TG 20:4_31:0

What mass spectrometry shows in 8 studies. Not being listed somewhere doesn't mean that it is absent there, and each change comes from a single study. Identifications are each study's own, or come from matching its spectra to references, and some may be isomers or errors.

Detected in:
blood plasma (Homo sapiens) — 3 studies
umbilical cord blood plasma (Homo sapiens) — 1 study
MCF-7 cells (Homo sapiens) — 1 study
T-47D cells (Homo sapiens) — 1 study
A549 cells (Homo sapiens) — 1 study
liver (Mus musculus) — 1 study

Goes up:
TLR3 ligand (48 h) vs no ligand, both preloaded with acetylated LDL, in bone marrow-derived macrophages from male C57BL/6J mice: 4.3× (n=4)
TLR4 ligand (48 h) vs no ligand, both preloaded with acetylated LDL, in bone marrow-derived macrophages from male C57BL/6J mice: 4.6× (n=4)
TLR7 ligand (48 h) vs no ligand, both preloaded with acetylated LDL, in bone marrow-derived macrophages from male C57BL/6J mice: 4.3× (n=4)
giredestrant (1 nM, 7 days) vs DMSO, in human MCF-7 breast cancer cells: 2.2× (n=4)
giredestrant plus palbociclib (7 days) vs DMSO, in human MCF-7 breast cancer cells: 5.7× (n=4)
giredestrant (1 nM, 7 days) vs DMSO, in human T-47D breast cancer cells: 2.3× (n=4)
palbociclib (200 nM, 7 days) vs DMSO, in human T-47D breast cancer cells: 1.8× (n=4)
giredestrant plus palbociclib (7 days) vs DMSO, in human T-47D breast cancer cells: 2.6× (n=4)

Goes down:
chronic 10% CCl4 vs olive oil control, in liver of adult male mice: 1.7× (n=6)